== Casein kinase II subunit alpha (Csnk2a1) in Mus musculus (entries 1 to 226 of 453) ==

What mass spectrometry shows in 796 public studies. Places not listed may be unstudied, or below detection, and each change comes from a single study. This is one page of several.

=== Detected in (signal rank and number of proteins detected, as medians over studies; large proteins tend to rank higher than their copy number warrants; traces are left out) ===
- kidney medullary cells | no. 320 of 4200 (1 study)
- cortical cultures | no. 320 of 4200 (1 study)
- mIMCD-3 cells | no. 360 of 5100 (2 studies, 350 to 380)
- cortical cultures (Mus musculus with Human alphaherpesvirus 1) | no. 340 of 4100 (1 study)
- Pfa1 cells | no. 340 of 4100 (1 study)
- retinal progenitor cells | no. 370 of 4700 (1 study)
- LM3 cells | no. 420 of 5800 (1 study)
- gastruloids | no. 410 of 5000 (1 study)
- spermatocytes | no. 520 of 7000 (1 study)
- small cell lung cancer cells | no. 480 of 5700 (1 study)
- primary neurons | no. 460 of 5000 (2 studies, 450 to 470)
- mixed forebrain culture | no. 370 of 3300 (1 study)
- rod photoreceptors | no. 220 of 1100 (1 study)
- activated T cells | no. 330 of 2300 (1 study)
- pancreatic epithelial cells | no. 510 of 5400 (1 study)
- neural stem cells | no. 420 of 3600 (4 studies, 390 to 530)
- cultured hippocampal neurons | no. 480 of 4400 (1 study)
- BMA3.1A7 cells | no. 550 of 5500 (1 study)
- oocytes and preimplantation embryos | no. 380 of 2600 (1 study)
- somites | no. 650 of 7500 (1 study)
- Neuro-2a cells | no. 550 of 5200 (4 studies, 330 to 800)
- embryonic stem cells | no. 530 of 4900 (26 studies, middle half 480 to 650)
- cancer-associated fibroblasts | no. 560 of 5500 (1 study)
- hippocampal neurons | no. 650 of 7300 (2 studies, 400 to 900)
- cone photoreceptors | no. 260 of 1100 (1 study)
- cortico-hippocampal neurons | no. 480 of 3800 (1 study)
- Hoxb8 progenitor cells | no. 540 of 4800 (1 study)
- anterior presomitic mesoderm | no. 680 of 7500 (1 study)
- fetal liver HSPCs | no. 500 of 3800 (1 study)
- forebrain excitatory neurons | no. 570 of 4700 (1 study)
- activated CD4+ T cells | no. 570 of 4600 (2 studies, 560 to 590)
- prefrontal cortex | no. 660 of 6200 (3 studies, 440 to 890)
- hippocampal graft (Homo sapiens with Mus musculus) | no. 750 of 7600 (1 study)
- NSC-34 cells | no. 690 of 6300 (1 study)
- neural retina | no. 690 of 6200 (2 studies, 620 to 750)
- Ba/F3 cells | no. 620 of 4900 (3 studies, 280 to 710)
- IMG microglial cells | no. 780 of 7700 (2 studies, 620 to 930)
- head | no. 670 of 5800 (1 study)
- spinal cord neural stem cells | no. 650 of 5400 (1 study)
- posterior presomitic mesoderm | no. 760 of 7400 (1 study)
- dentate gyrus granule cell layer | no. 550 of 3700 (1 study)
- CLU177 cells | no. 580 of 4100 (1 study)
- blood progenitor cells | no. 820 of 8300 (1 study)
- neural progenitor cells | no. 440 of 2400 (3 studies, 320 to 1000)
- hematopoietic progenitor cells | no. 740 of 6600 (1 study)
- pancreatic cancer cells | no. 770 of 7100 (1 study)
- Paneth cells (Mus musculus with Salmonella enterica) | no. 620 of 4600 (1 study)
- J774A.1 cells | no. 710 of 5900 (1 study)
- blastocyst | no. 610 of 4200 (5 studies, 560 to 770)
- Paneth cells | no. 640 of 4600 (1 study)
- B16-F10 cells | no. 820 of 7400 (1 study)
- CD8+ T cells | no. 770 of 6500 (15 studies, middle half 660 to 1100)
- Y1 cells | no. 570 of 3400 (1 study)
- pluripotent stem cells | no. 820 of 7000 (1 study)
- pericytes | no. 690 of 5000 (1 study)
- immortalized bone marrow-derived macrophages | no. 700 of 5100 (3 studies, 590 to 750)
- BV-2 cells | no. 770 of 6000 (5 studies, 400 to 920)
- spermatogonia | no. 770 of 5900 (2 studies, 430 to 1100)
- colon epithelium (Mus musculus with Citrobacter rodentium) | no. 810 of 6300 (1 study)
- GT1-7 cells | no. 630 of 3700 (1 study)
- T-cell blasts | no. 660 of 4100 (1 study)
- primary myoblasts | no. 750 of 5000 (2 studies, 560 to 930)
- hippocampal CA pyramidal cell layer | no. 650 of 3800 (1 study)
- Hoxb8-derived neutrophils | no. 660 of 3900 (1 study)
- pancreatic cancer organoids | no. 760 of 5100 (1 study)
- E0771 cells | no. 830 of 6000 (1 study)
- retina | no. 660 of 3800 (14 studies, middle half 570 to 950)
- blood myeloid cells | no. 840 of 6000 (1 study)
- lung fibroblasts | no. 910 of 7100 (1 study)
- fibroblasts | no. 870 of 6400 (2 studies, 670 to 1100)
- activated B cells | no. 970 of 7800 (2 studies, 950 to 980)
- embryonic cerebral cortex | no. 870 of 6200 (2 studies, 540 to 1200)
- cortical neurons (Mus musculus with West Nile virus) | no. 770 of 4800 (1 study)
- cortical neurons | no. 780 of 4900 (9 studies, middle half 590 to 870)
- MutuDC cells | no. 900 of 6400 (1 study)
- brain | no. 760 of 4400 (45 studies, middle half 580 to 940)
- cytotoxic T cells | no. 940 of 6600 (5 studies, 790 to 1200)
- pre-B cells | no. 650 of 3000 (2 studies, 540 to 750)
- preCFU-E bone marrow progenitors | no. 790 of 4400 (1 study)
- AML cells | no. 890 of 5600 (1 study)
- cerebral microvessels | no. 570 of 2300 (1 study)
- hippocampus | no. 760 of 4100 (45 studies, middle half 560 to 1000)
- striatum | no. 820 of 4700 (11 studies, middle half 580 to 1000)
- cultured microglia | no. 1000 of 7000 (1 study)
- cerebral cortex | no. 800 of 4400 (16 studies, middle half 720 to 1000)
- lymph node fibroblastic reticular cells | no. 630 of 2800 (1 study)
- large intestine | no. 1000 of 7300 (1 study)
- spinal cord macrophages | no. 1100 of 8400 (1 study)
- muscle stem cells | no. 930 of 5900 (2 studies, 740 to 1100)
- astrocytes | no. 1000 of 6800 (2 studies, 900 to 1100)
- neuroblastoma tumor | no. 1100 of 8200 (2 studies, 700 to 1500)
- embryo head | no. 1000 of 7400 (1 study)
- lens fiber cells | no. 590 of 2300 (1 study)
- CGR8 cells | no. 960 of 6000 (1 study)
- bone marrow pro/pre-B cells | no. 800 of 4200 (1 study)
- C2C12 cells | no. 970 of 6100 (2 studies, 630 to 1300)
- TtT/GF cells | no. 560 of 2000 (1 study)
- Hoxb8-derived macrophages | no. 900 of 5100 (2 studies, 680 to 1100)
- cortex | no. 730 of 3400 (4 studies, 410 to 2300)
- Hepa 1-6 cells | no. 990 of 6100 (2 studies, 800 to 1200)
- dentate gyrus | no. 780 of 3800 (2 studies, 510 to 1100)
- 3T3-L1 adipocytes | no. 690 of 3000 (1 study)
- intestinal organoids | no. 860 of 4600 (3 studies, 790 to 1000)
- RAW264.7 cells | no. 890 of 4900 (5 studies, 810 to 990)
- muscle satellite cells | no. 670 of 2700 (1 study)
- neocortex | no. 920 of 5100 (1 study)
- reticulocytes | no. 580 of 2000 (1 study)
- MIN6 cells | no. 970 of 5600 (2 studies, 770 to 1200)
- natural killer cells | no. 880 of 4600 (2 studies, 860 to 890)
- bone marrow | no. 880 of 4400 (4 studies, 740 to 2000)
- peritoneal macrophages | no. 1100 of 6800 (1 study)
- cortical thymic epithelial cells | no. 720 of 2900 (1 study)
- spleen B cells | no. 1000 of 5900 (2 studies)
- lens | no. 740 of 3100 (2 studies, 500 to 980)
- 8-cell embryo | no. 660 of 2400 (3 studies, 640 to 950)
- granulosa cells | no. 770 of 3200 (1 study)
- Purkinje cells | no. 700 of 2600 (1 study)
- frontal cortex | no. 890 of 4200 (3 studies, 760 to 980)
- CD4+ T cells | no. 1100 of 6600 (8 studies, middle half 760 to 1600)
- brainstem | no. 980 of 5000 (2 studies, 920 to 1000)
- lung tumor | no. 990 of 5000 (2 studies, 630 to 1300)
- preMegE bone marrow progenitors | no. 910 of 4200 (1 study)
- iKras PDAC cells | no. 1000 of 5100 (1 study)
- macrophages | no. 1000 of 5500 (2 studies, 220 to 1900)
- olfactory bulb | no. 850 of 3600 (3 studies, 430 to 1000)
- kidney glomerulus | no. 1300 of 8800 (1 study)
- osteoclasts | no. 830 of 3400 (1 study)
- liver-recruited macrophages | no. 960 of 4600 (1 study)
- spleen T cells | no. 820 of 3300 (1 study)
- bone marrow monocytes | no. 910 of 4100 (1 study)
- cortical GFP-negative cells | no. 900 of 3900 (2 studies, 610 to 1200)
- lung adenocarcinoma cells | no. 1100 of 5500 (1 study)
- peripheral nerve | no. 780 of 2900 (1 study)
- Pfa1 embryonic fibroblasts | no. 630 of 1900 (1 study)
- thalamus | no. 1000 of 5200 (2 studies, 830 to 1300)
- bone marrow inflammatory monocytes | no. 1200 of 6700 (1 study)
- embryonic fibroblasts | no. 1000 of 4800 (26 studies, middle half 850 to 1300)
- liver sinusoidal endothelial cells | no. 1200 of 6500 (1 study)
- 4-cell embryo | no. 660 of 2000 (3 studies, 550 to 1000)
- diaphragm | no. 1100 of 6100 (1 study)
- NIH-3T3 cells | no. 990 of 4600 (8 studies, middle half 800 to 1100)
- 2-cell embryo | no. 630 of 1800 (2 studies, 620 to 650)
- MEF cells | no. 1100 of 5100 (1 study)
- liver endothelial cells | no. 940 of 4100 (1 study)
- podocytes | no. 1100 of 5500 (2 studies, 970 to 1200)
- cerebellum | no. 1000 of 4500 (10 studies, middle half 830 to 1300)
- hypothalamus | no. 930 of 3900 (9 studies, middle half 830 to 1100)
- sperm | no. 970 of 4200 (3 studies, 600 to 1000)
- back skin | no. 900 of 3600 (1 study)
- ileum | no. 930 of 3800 (2 studies, 720 to 1100)
- morula | no. 740 of 2400 (4 studies, 550 to 880)
- leukemia stem cells | no. 1200 of 6100 (2 studies, 720 to 1600)
- corpus callosum | no. 1100 of 5100 (2 studies, 770 to 1400)
- forepaw | no. 890 of 3500 (1 study)
- dorsal root ganglion | no. 1300 of 7900 (3 studies, 1000 to 1500)
- immortalized macrophages | no. 890 of 3400 (2 studies, 740 to 1000)
- forebrain | no. 1000 of 4700 (2 studies, 840 to 1300)
- thymus | no. 1400 of 7800 (3 studies, 720 to 1600)
- motor cortex | no. 700 of 2100 (1 study)
- lung tumor-derived cells | no. 660 of 1800 (1 study)
- reprogrammed hepatocytes | no. 950 of 3800 (1 study)
- KPK cells | no. 960 of 3700 (1 study)
- small intestine | no. 1200 of 6000 (2 studies, 780 to 1700)
- preosteoclasts | no. 1200 of 5600 (1 study)
- T cells | no. 1200 of 6100 (3 studies, 770 to 1600)
- marginal zone B cells | no. 1100 of 4900 (1 study)
- splenic marginal zone B cells | no. 1100 of 4900 (1 study)
- MPC3 cells | no. 810 of 2500 (1 study)
- spleen | no. 1300 of 6300 (12 studies, middle half 1000 to 1400)
- mesangial cells | no. 950 of 3500 (1 study)
- alveolar macrophages | no. 1000 of 4000 (1 study)
- skeletal muscle fibers | no. 670 of 1700 (2 studies, 590 to 750)
- splenic CD4+ T cells | no. 670 of 1700 (1 study)
- splenic red pulp macrophages | no. 1300 of 6400 (1 study)
- bEnd.3 cells | no. 1200 of 5300 (2 studies, 1000 to 1400)
- ovary | no. 1400 of 6900 (2 studies, 1000 to 1700)
- AML12 cells | no. 1100 of 4100 (3 studies, 940 to 1100)
- glomeruli | no. 1600 of 9700 (1 study)
- naive CD8+ T cells | no. 1100 of 4700 (2 studies, 640 to 1700)
- microglia | no. 1300 of 5600 (10 studies, middle half 1000 to 1400)
- jejunum | no. 1200 of 5400 (3 studies, 1000 to 1300)
- pancreatic islets | no. 1300 of 5900 (5 studies, 1200 to 1700)
- medial prefrontal cortex | no. 820 of 2400 (1 study)
- spinal cord stem cell cultures | no. 1200 of 4900 (1 study)
- calvarial osteoblasts | no. 1200 of 4800 (1 study)
- LLC cells | no. 1200 of 5500 (1 study)
- C2C12 myotubes | no. 1000 of 3800 (3 studies, 790 to 1200)
- MII oocytes | no. 1200 of 5200 (3 studies, 740 to 2300)
- gonadal adipose tissue | no. 1400 of 6400 (1 study)
- stomach | no. 1500 of 7700 (3 studies, 1500 to 1900)
- mammary tumor cells | no. 910 of 2800 (2 studies, 680 to 1100)
- NCU10K cells | no. 1000 of 3600 (1 study)
- epididymal white adipose tissue | no. 1200 of 4800 (5 studies, 1000 to 2000)
- small intestine epithelium | no. 1100 of 4200 (2 studies, 1100 to 1200)
- oocytes | no. 1100 of 3600 (4 studies, 880 to 1400)
- brain endothelial cells | no. 1100 of 4300 (5 studies, 940 to 1400)
- spinal cord | no. 1000 of 3300 (5 studies, 620 to 1700)
- germinal vesicle oocytes | no. 1100 of 3800 (2 studies, 730 to 1400)
- cardiac outflow tract | no. 1400 of 6200 (1 study)
- C2C12 myoblasts | no. 730 of 1700 (1 study)
- KP-1 cells | no. 1100 of 3600 (1 study)
- thoracic aorta | no. 1600 of 7900 (1 study)
- activated splenocytes | no. 1300 of 5000 (1 study)
- 1-cell embryo | no. 800 of 2000 (2 studies, 720 to 880)
- hippocampal slice culture | no. 750 of 1800 (1 study)
- colon epithelial cells | no. 1200 of 4700 (5 studies, 680 to 2000)
- muscle | no. 1100 of 3500 (2 studies, 780 to 1400)
- B cells | no. 1400 of 6000 (3 studies, 1400 to 2100)
- glomerular endothelial cells | no. 1100 of 4000 (1 study)
- colon crypt stem cells | no. 730 of 1600 (1 study)
- visceral adipose tissue | no. 1500 of 6300 (2 studies, 920 to 2000)
- lineage-negative bone marrow cells | no. 1200 of 4000 (1 study)
- late 2-cell embryo | no. 1300 of 5200 (2 studies, 1000 to 1600)
- cortical astrocytes | no. 1200 of 3900 (2 studies, 680 to 1600)
- testis | no. 1300 of 5200 (9 studies, middle half 1200 to 1800)
- ventral tegmental area | no. 1100 of 3200 (1 study)
- paw skin | no. 1600 of 6900 (2 studies, 1400 to 1700)
- small mesenteric artery | no. 620 of 1100 (1 study)
- suprachiasmatic nucleus | no. 730 of 1500 (1 study)
- colon enterocytes | no. 730 of 1500 (1 study)
- Th2 cells | no. 1600 of 7200 (2 studies, 1500 to 1700)
- cecum | no. 1200 of 4200 (1 study)
- embryo | no. 1400 of 5400 (2 studies, 940 to 1800)
- cardiomyocytes | no. 1200 of 3900 (2 studies, 870 to 1500)
- proximal colon | no. 1500 of 5900 (1 study)
- metaphase II oocytes | no. 780 of 1600 (1 study)